## Sus scrofa SOD3 (Superoxide dismutase)

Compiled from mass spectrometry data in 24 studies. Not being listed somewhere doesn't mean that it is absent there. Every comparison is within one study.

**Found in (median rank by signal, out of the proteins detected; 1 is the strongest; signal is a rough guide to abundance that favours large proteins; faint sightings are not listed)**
* cerebrospinal fluid [rank 160 of 740 (1 study)]
* lung [rank 330 of 2800 (2 studies, 270 to 400)]
* artery [rank 360 of 2100 (1 study)]
* endometrium [rank 570 of 5100 (1 study)]
* blood plasma [rank 270 of 1000 (1 study)]
* sperm [rank 360 of 1700 (1 study)]
* breast [rank 450 of 2200 (1 study)]
* lung lower lobe [rank 590 of 3200 (1 study)]
* sperm [rank 470 of 1800 (1 study)]
* lung upper lobe [rank 780 of 2900 (1 study)]
* lung [rank 1100 of 4200 (2 studies, 670 to 1500)]
* glomerulus [rank 670 of 1400 (1 study)]
* fermented sausage (Sus scrofa with Lactococcus lactis) [rank 830 of 1900 (1 study)]
* pancreas [rank 1700 of 6500 (2 studies, 1100 to 2200)]
* skeletal muscle [rank 1200 of 3000 (1 study)]
* heart left ventricle [rank 1300 of 3500 (1 study)]
* jejunum [rank 900 of 1300 (1 study)]
* heart [rank 1400 of 2400 (1 study)]
* liver [rank 2200 of 5600 (1 study)]
* granulosa cells [rank 1800 of 3100 (1 study)]
* longissimus dorsi muscle [rank 3100 of 5100 (1 study)]
* left atrium [rank 3200 of 5200 (1 study)]
* left ventricle [rank 3200 of 5000 (1 study)]

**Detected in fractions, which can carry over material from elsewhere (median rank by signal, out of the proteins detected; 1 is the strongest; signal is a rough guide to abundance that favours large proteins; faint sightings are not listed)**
* seminal plasma, extracellular vesicles [rank 310 of 1800 (1 study)]

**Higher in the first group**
* 6 months vs 0 months old, large-body Lijiang pigs — longissimus dorsi muscle of large-body Lijiang pigs — 2.3x (n=3)
* 6 months vs 0 months old, small-body Lijiang pigs — longissimus dorsi muscle of small-body Lijiang pigs — 2.5x (n=3)